Human abdominal drain fluid on day 1 after pancreatic surgery: postoperative leakage versus no leakage

Drain fluid collected on the first day after pancreatic surgery was compared between patients who went on to have an anastomotic leak and those who did not. A pancreatic leak lets pancreatic juice, rich in digestive enzymes such as amylase, lipase, trypsin and carboxypeptidases, escape into the abdomen. Drain amylase is the standard clinical marker for such leaks.

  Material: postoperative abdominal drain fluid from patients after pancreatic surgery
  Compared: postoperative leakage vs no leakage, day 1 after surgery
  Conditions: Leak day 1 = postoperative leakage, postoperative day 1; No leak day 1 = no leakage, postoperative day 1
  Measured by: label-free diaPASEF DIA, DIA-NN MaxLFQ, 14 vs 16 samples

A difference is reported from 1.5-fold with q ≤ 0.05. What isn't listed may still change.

Of 1859 proteins compared, 100 were higher and 58 lower in “Leak day 1” than in “No leak day 1”.

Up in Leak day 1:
{"gene name": "AMY2B", "protein name": "Alpha-amylase 2B", "factor": "48×", "q": "5e-08"}
{"gene name": "CPA1", "protein name": "Carboxypeptidase A1", "factor": "28×", "q": "1e-06"}
{"gene name": "PNLIP", "protein name": "Pancreatic triacylglycerol lipase", "factor": "23×", "q": "2e-06"}
{"gene name": "AMY2A/AMY2B/AMY1B/…", "protein name": "Pancreatic alpha-amylase", "factor": "21×", "q": "5e-08"}
{"gene name": "PRSS1", "protein name": "Serine protease 1", "factor": "15×", "q": 0.0001}
{"gene name": "CPB1", "protein name": "Carboxypeptidase B", "factor": "14×", "q": "9e-05"}
{"gene name": "PRSS2", "protein name": "Trypsin-2", "factor": "9.4×", "q": 0.03}
{"gene name": "CELA3A", "protein name": "Chymotrypsin-like elastase family member 3A", "factor": "6.7×", "q": 0.04}
{"gene name": "CPA2", "protein name": "Carboxypeptidase A2", "factor": "5.8×", "q": 0.02}
{"gene name": "CELA2A", "protein name": "Chymotrypsin-like elastase family member 2A", "factor": "5.8×", "q": 0.01}
{"gene name": "CTRB2/CTRB1", "protein name": "Chymotrypsinogen B2", "factor": "5.3×", "q": 0.02}
{"gene name": "GATM", "protein name": "Glycine amidinotransferase, mitochondrial", "factor": "4.6×", "q": 0.002}
{"gene name": "PRDX4", "protein name": "Peroxiredoxin-4", "factor": "4.2×", "q": 0.0009}
{"gene name": "HBG1/HBG2", "protein name": "Hemoglobin subunit gamma-1", "factor": "3.3×", "q": 0.03}
{"gene name": "SOD1", "protein name": "Superoxide dismutase [Cu-Zn]", "factor": "2.9×", "q": 0.0004}
{"gene name": "ST13", "protein name": "Hsc70-interacting protein", "factor": "2.6×", "q": 0.001}
{"gene name": "S100A4", "protein name": "Protein S100-A4", "factor": "2.3×", "q": 0.03}
{"gene name": "PRDX2", "protein name": "Peroxiredoxin-2", "factor": "2.2×", "q": 0.01}
{"gene name": "BLVRB", "protein name": "Flavin reductase (NADPH)", "factor": "2.2×", "q": 0.02}
{"gene name": "CD47", "protein name": "Leukocyte surface antigen CD47", "factor": "2.1×", "q": 0.04}
{"gene name": "PTPA", "protein name": "Serine/threonine-protein phosphatase 2A activator", "factor": "2.1×", "q": 0.0009}
{"gene name": "ALDH1A1", "protein name": "Aldehyde dehydrogenase 1A1", "factor": "2.1×", "q": 0.001}
{"gene name": "SLC4A1", "protein name": "Band 3 anion transport protein", "factor": "2.1×", "q": 0.03}
{"gene name": "PSAT1", "protein name": "Phosphoserine aminotransferase", "factor": "2.1×", "q": 0.03}
{"gene name": "PRDX6", "protein name": "Peroxiredoxin-6", "factor": "2.1×", "q": 0.007}
{"gene name": "CAT", "protein name": "Catalase", "factor": "2.1×", "q": 0.01}
{"gene name": "CA1", "protein name": "Carbonic anhydrase 1", "factor": "2.1×", "q": 0.004}
{"gene name": "C11orf54", "protein name": "Ester hydrolase C11orf54", "factor": "2.1×", "q": 0.002}
{"gene name": "TBCA", "protein name": "Tubulin-specific chaperone A", "factor": "2.1×", "q": 0.0002}
{"gene name": "UROD", "protein name": "Uroporphyrinogen decarboxylase", "factor": "2×", "q": 0.002}
{"gene name": "MYDGF", "protein name": "Myeloid-derived growth factor", "factor": "2×", "q": 0.001}
{"gene name": "PITHD1", "protein name": "PITH domain-containing protein 1", "factor": "2×", "q": 0.006}
{"gene name": "FBXO7", "protein name": "F-box only protein 7", "factor": "2×", "q": 0.02}
{"gene name": "RAD23A", "protein name": "UV excision repair protein RAD23 homolog A", "factor": "2×", "q": 0.02}
{"gene name": "SLC2A1", "protein name": "Solute carrier family 2, facilitated glucose transporter member 1", "factor": "2×", "q": 0.04}
{"gene name": "HBD", "protein name": "Hemoglobin subunit delta", "factor": "2×", "q": 0.01}
{"gene name": "HAGH", "protein name": "Hydroxyacylglutathione hydrolase, mitochondrial", "factor": "2×", "q": 0.01}
{"gene name": "SELENBP1", "protein name": "Methanethiol oxidase", "factor": "2×", "q": 0.009}
{"gene name": "KRT18", "protein name": "Keratin, type I cytoskeletal 18", "factor": "1.9×", "q": 0.03}
{"gene name": "AK1", "protein name": "Adenylate kinase isoenzyme 1", "factor": "1.9×", "q": 0.04}
{"gene name": "RAN", "protein name": "GTP-binding nuclear protein Ran", "factor": "1.9×", "q": 0.02}
{"gene name": "PCMT1", "protein name": "Protein-L-isoaspartate(D-aspartate) O-methyltransferase", "factor": "1.9×", "q": 0.01}
{"gene name": "PRDX1", "protein name": "Peroxiredoxin-1", "factor": "1.9×", "q": 0.001}
{"gene name": "APEH", "protein name": "Acylamino-acid-releasing enzyme", "factor": "1.9×", "q": 0.005}
{"gene name": "PSMA7", "protein name": "Proteasome subunit alpha type-7", "factor": "1.8×", "q": 0.001}
{"gene name": "GLO1", "protein name": "Lactoylglutathione lyase", "factor": "1.8×", "q": 0.003}
{"gene name": "SRI", "protein name": "Sorcin", "factor": "1.8×", "q": 0.02}
{"gene name": "SPTA1", "protein name": "Spectrin alpha chain, erythrocytic 1", "factor": "1.8×", "q": 0.03}
{"gene name": "CNRIP1", "protein name": "CB1 cannabinoid receptor-interacting protein 1", "factor": "1.8×", "q": 0.04}
{"gene name": "CSTB", "protein name": "Cystatin-B", "factor": "1.8×", "q": 0.007}
{"gene name": "EPB41", "protein name": "Protein 4.1", "factor": "1.8×", "q": 0.03}
{"gene name": "UBE2N/UBE2NL", "protein name": "Ubiquitin-conjugating enzyme E2 N", "factor": "1.8×", "q": 0.03}
{"gene name": "NME2", "protein name": "Nucleoside diphosphate kinase B", "factor": "1.7×", "q": 0.01}
{"gene name": "PSMB7", "protein name": "Proteasome subunit beta type-7", "factor": "1.7×", "q": 0.03}
{"gene name": "PSMB2", "protein name": "Proteasome subunit beta type-2", "factor": "1.7×", "q": 0.002}
{"gene name": "PSME1", "protein name": "Proteasome activator complex subunit 1", "factor": "1.7×", "q": 0.003}
{"gene name": "LXN", "protein name": "Latexin", "factor": "1.7×", "q": 0.03}
{"gene name": "UBE2V1/UBE2V2", "protein name": "Ubiquitin-conjugating enzyme E2 variant 1", "factor": "1.7×", "q": 0.01}
{"gene name": "PSMA3", "protein name": "Proteasome subunit alpha type-3", "factor": "1.7×", "q": 0.01}
{"gene name": "NIT1", "protein name": "Deaminated glutathione amidase", "factor": "1.7×", "q": 0.02}
{"gene name": "ALAD", "protein name": "Delta-aminolevulinic acid dehydratase", "factor": "1.7×", "q": 0.03}
{"gene name": "PNP", "protein name": "Purine nucleoside phosphorylase", "factor": "1.7×", "q": 0.03}
{"gene name": "CMPK1", "protein name": "UMP-CMP kinase", "factor": "1.7×", "q": 0.02}
{"gene name": "BPGM", "protein name": "Bisphosphoglycerate mutase", "factor": "1.7×", "q": 0.009}
{"gene name": "GPX1", "protein name": "Glutathione peroxidase 1", "factor": "1.6×", "q": 0.03}
{"gene name": "UBE2K", "protein name": "Ubiquitin-conjugating enzyme E2 K", "factor": "1.6×", "q": 0.03}
{"gene name": "PSMA2", "protein name": "Proteasome subunit alpha type-2", "factor": "1.6×", "q": 0.003}
{"gene name": "MDH1", "protein name": "Malate dehydrogenase, cytoplasmic", "factor": "1.6×", "q": 0.02}
{"gene name": "GSTM3", "protein name": "Glutathione S-transferase Mu 3", "factor": "1.6×", "q": 0.05}
{"gene name": "WDR77", "protein name": "Methylosome protein WDR77", "factor": "1.6×", "q": 0.01}
{"gene name": "HUWE1", "protein name": "E3 ubiquitin-protein ligase HUWE1", "factor": "1.6×", "q": 0.009}
{"gene name": "TSNAX", "protein name": "Translin-associated protein X", "factor": "1.6×", "q": 0.03}
{"gene name": "MTAP", "protein name": "S-methyl-5'-thioadenosine phosphorylase", "factor": "1.6×", "q": 0.02}
{"gene name": "TXNDC17", "protein name": "Thioredoxin domain-containing protein 17", "factor": "1.6×", "q": 0.04}
{"gene name": "OLA1", "protein name": "Obg-like ATPase 1", "factor": "1.6×", "q": 0.02}
{"gene name": "ACO1", "protein name": "Cytoplasmic aconitate hydratase", "factor": "1.6×", "q": 0.01}
{"gene name": "STX7", "protein name": "Syntaxin-7", "factor": "1.6×", "q": 0.02}
{"gene name": "HPRT1", "protein name": "Hypoxanthine-guanine phosphoribosyltransferase", "factor": "1.6×", "q": 0.02}
{"gene name": "SPTB", "protein name": "Spectrin beta chain, erythrocytic", "factor": "1.6×", "q": 0.05}
{"gene name": "NAPA", "protein name": "Alpha-soluble NSF attachment protein", "factor": "1.6×", "q": 0.02}
{"gene name": "CA2", "protein name": "Carbonic anhydrase 2", "factor": "1.6×", "q": 0.03}
{"gene name": "CNDP2", "protein name": "Cytosolic non-specific dipeptidase", "factor": "1.6×", "q": 0.005}
{"gene name": "USP15", "protein name": "Ubiquitin carboxyl-terminal hydrolase 15", "factor": "1.6×", "q": 0.01}
{"gene name": "PSMB5", "protein name": "Proteasome subunit beta type-5", "factor": "1.6×", "q": 0.009}
{"gene name": "ADSL", "protein name": "Adenylosuccinate lyase", "factor": "1.6×", "q": 0.02}
{"gene name": "RPIA", "protein name": "Ribose-5-phosphate isomerase", "factor": "1.5×", "q": 0.02}
{"gene name": "GGCT", "protein name": "Gamma-glutamylcyclotransferase", "factor": "1.5×", "q": 0.03}
{"gene name": "LDHB", "protein name": "L-lactate dehydrogenase B chain", "factor": "1.5×", "q": 0.03}
{"gene name": "YWHAG", "protein name": "14-3-3 protein gamma", "factor": "1.5×", "q": 0.01}
{"gene name": "PEBP1", "protein name": "Phosphatidylethanolamine-binding protein 1", "factor": "1.5×", "q": 0.02}
{"gene name": "PSMB3", "protein name": "Proteasome subunit beta type-3", "factor": "1.5×", "q": 0.002}
{"gene name": "PGM2L1", "protein name": "Glucose 1,6-bisphosphate synthase", "factor": "1.5×", "q": 0.04}
{"gene name": "PFDN2", "protein name": "Prefoldin subunit 2", "factor": "1.5×", "q": 0.02}
{"gene name": "FH", "protein name": "Fumarate hydratase, mitochondrial", "factor": "1.5×", "q": 0.02}
{"gene name": "TAGLN2", "protein name": "Transgelin-2", "factor": "1.5×", "q": 0.03}
{"gene name": "RAD23B", "protein name": "UV excision repair protein RAD23 homolog B", "factor": "1.5×", "q": 0.02}
{"gene name": "LGALS3", "protein name": "Galectin-3", "factor": "1.5×", "q": 0.01}
{"gene name": "P4HB", "protein name": "Protein disulfide-isomerase", "factor": "1.5×", "q": 0.03}
{"gene name": "PAICS", "protein name": "Bifunctional phosphoribosylaminoimidazole carboxylase/phosphoribosylaminoimidazole succinocarboxamide synthetase", "factor": "1.5×", "q": 0.009}
{"gene name": "PGM3", "protein name": "Phosphoacetylglucosamine mutase", "factor": "1.5×", "q": 0.01}

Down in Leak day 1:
{"gene name": "APOA4", "description": "Apolipoprotein A-IV", "factor": "2.2×", "q": 0.0003}
{"gene name": "SCAMP2", "description": "Secretory carrier-associated membrane protein 2", "factor": "2.2×", "q": 0.04}
{"gene name": "RNASE1", "description": "Ribonuclease pancreatic", "factor": "2.2×", "q": 0.002}
{"gene name": "AGTRAP", "description": "Type-1 angiotensin II receptor-associated protein", "factor": "2.1×", "q": 0.03}
{"gene name": "SH3BP1/BARGIN", "description": "SH3 domain-binding protein 1", "factor": "2.1×", "q": 0.001}
{"gene name": "RPL17", "description": "Large ribosomal subunit protein uL22", "factor": "2×", "q": 0.01}
{"gene name": "IL1RN", "description": "Interleukin-1 receptor antagonist protein", "factor": "2×", "q": 0.03}
{"gene name": "MMP19", "description": "Matrix metalloproteinase-19", "factor": "2×", "q": 0.03}
{"gene name": "VSIG4", "description": "V-set and immunoglobulin domain-containing protein 4", "factor": "1.9×", "q": 0.03}
{"gene name": "TUFM", "description": "Elongation factor Tu, mitochondrial", "factor": "1.9×", "q": 0.03}
{"gene name": "DAG1", "description": "Dystroglycan 1", "factor": "1.9×", "q": 0.02}
{"gene name": "TNC", "description": "Tenascin", "factor": "1.8×", "q": 0.009}
{"gene name": "SPARC", "description": "SPARC", "factor": "1.8×", "q": 0.03}
{"gene name": "RETN", "description": "Resistin", "factor": "1.8×", "q": 0.03}
{"gene name": "SFRP1", "description": "Secreted frizzled-related protein 1", "factor": "1.8×", "q": 0.02}
{"gene name": "CDA", "description": "Cytidine deaminase", "factor": "1.8×", "q": 0.007}
{"gene name": "DSC2", "description": "Desmocollin-2", "factor": "1.8×", "q": 0.03}
{"gene name": "CFD", "description": "Complement factor D", "factor": "1.8×", "q": 0.007}
{"gene name": "CSF1R", "description": "Macrophage colony-stimulating factor 1 receptor", "factor": "1.8×", "q": 0.04}
{"gene name": "ITIH3", "description": "Inter-alpha-trypsin inhibitor heavy chain H3", "factor": "1.8×", "q": 0.05}
{"gene name": "GRK6", "description": "G protein-coupled receptor kinase 6", "factor": "1.8×", "q": 0.02}
{"gene name": "IGKV2-40/IGKV2D-40", "description": "Immunoglobulin kappa variable 2-40", "factor": "1.8×", "q": 0.04}
{"gene name": "SLC3A2", "description": "Amino acid transporter heavy chain SLC3A2", "factor": "1.7×", "q": 0.03}
{"gene name": "H2AC11/H2AC7/H2AC20/…", "description": "Histone H2A type 1", "factor": "1.7×", "q": 0.03}
{"gene name": "BASP1", "description": "Brain acid soluble protein 1", "factor": "1.7×", "q": 0.04}
{"gene name": "TNXB", "description": "Tenascin-X", "factor": "1.7×", "q": 0.002}
{"gene name": "GNPTG", "description": "N-acetylglucosamine-1-phosphotransferase subunit gamma", "factor": "1.7×", "q": 0.03}
{"gene name": "PTGDS", "description": "Prostaglandin-H2 D-isomerase", "factor": "1.7×", "q": 0.04}
{"gene name": "TIMP1", "description": "Metalloproteinase inhibitor 1", "factor": "1.7×", "q": 0.01}
{"gene name": "CST3", "description": "Cystatin-C", "factor": "1.7×", "q": 0.03}
{"gene name": "VAMP8", "description": "Vesicle-associated membrane protein 8", "factor": "1.7×", "q": 0.03}
{"gene name": "LAMTOR2", "description": "Ragulator complex protein LAMTOR2", "factor": "1.6×", "q": 0.01}
{"gene name": "COL6A1", "description": "Collagen alpha-1(VI) chain", "factor": "1.6×", "q": 0.03}
{"gene name": "ITGB1", "description": "Integrin beta-1", "factor": "1.6×", "q": 0.05}
{"gene name": "COL18A1", "description": "Collagen alpha-1(XVIII) chain", "factor": "1.6×", "q": 0.03}
{"gene name": "ANG", "description": "Angiogenin", "factor": "1.6×", "q": 0.04}
{"gene name": "LRRFIP1", "description": "Leucine-rich repeat flightless-interacting protein 1", "factor": "1.6×", "q": 0.03}
{"gene name": "MMP2", "description": "72 kDa type IV collagenase", "factor": "1.6×", "q": 0.03}
{"gene name": "MST1/MST1L", "description": "Hepatocyte growth factor-like protein", "factor": "1.6×", "q": 0.009}
{"gene name": "EFEMP1", "description": "EGF-containing fibulin-like extracellular matrix protein 1", "factor": "1.6×", "q": 0.03}
{"gene name": "STAT3", "description": "Signal transducer and activator of transcription 3", "factor": "1.6×", "q": 0.03}
{"gene name": "ARHGEF6", "description": "Rho guanine nucleotide exchange factor 6", "factor": "1.6×", "q": 0.02}
{"gene name": "LGALS3BP", "description": "Galectin-3-binding protein", "factor": "1.6×", "q": 0.04}
{"gene name": "IGHV3-49", "description": "Immunoglobulin heavy variable 3-49", "factor": "1.6×", "q": 0.05}
{"gene name": "KCTD12", "description": "BTB/POZ domain-containing protein KCTD12", "factor": "1.6×", "q": 0.005}
{"gene name": "CILP", "description": "Cartilage intermediate layer protein 1", "factor": "1.5×", "q": 0.001}
{"gene name": "WAS", "description": "Actin nucleation-promoting factor WAS", "factor": "1.5×", "q": 0.02}
{"gene name": "B4GALT1", "description": "Beta-1,4-galactosyltransferase 1", "factor": "1.5×", "q": 0.02}
{"gene name": "ROBO4", "description": "Roundabout homolog 4", "factor": "1.5×", "q": 0.03}
{"gene name": "COL6A3", "description": "Collagen alpha-3(VI) chain", "factor": "1.5×", "q": 0.01}
{"gene name": "TOR1AIP1", "description": "Torsin-1A-interacting protein 1", "factor": "1.5×", "q": 0.05}
{"gene name": "NBEAL2", "description": "Neurobeachin-like protein 2", "factor": "1.5×", "q": 0.03}
{"gene name": "PLXDC2", "description": "Plexin domain-containing protein 2", "factor": "1.5×", "q": 0.03}
{"gene name": "SFPQ", "description": "Splicing factor, proline- and glutamine-rich", "factor": "1.5×", "q": 0.02}
{"gene name": "FBLN1", "description": "Fibulin-1", "factor": "1.5×", "q": 0.04}
{"gene name": "EXT1", "description": "Exostosin-1", "factor": "1.5×", "q": 0.03}
{"gene name": "UNC13D", "description": "Protein unc-13 homolog D", "factor": "1.5×", "q": 0.01}
{"gene name": "SEC23A", "description": "Protein transport protein Sec23A", "factor": "1.5×", "q": 0.04}

The largest increases are pancreatic digestive enzymes, including amylases, pancreatic lipase, carboxypeptidases A1, A2 and B, trypsins, elastases and chymotrypsinogen, which together make up pancreatic juice. Several red-cell proteins such as carbonic anhydrase 1, band 3, peroxiredoxin-2 and catalase also rise modestly, suggesting more blood in leak fluid. Decreases are small and include matrix proteins such as tenascin, SPARC and tenascin-X.